## AL7A1, aldehyde dehydrogenase (NAD(+)), Salmo salar

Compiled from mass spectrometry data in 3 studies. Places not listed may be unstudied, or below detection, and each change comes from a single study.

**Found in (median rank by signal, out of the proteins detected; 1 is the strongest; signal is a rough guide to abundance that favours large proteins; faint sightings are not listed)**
pituitary gland | #310 of 9400 (1 study)
cerebellum | #380 of 9300 (1 study)
medulla oblongata | #380 of 9100 (1 study)
telencephalon | #410 of 9700 (1 study)
optic tectum | #420 of 9400 (1 study)
foodcrust | #77 of 190 (1 study)
skin mucus | #340 of 860 (1 study)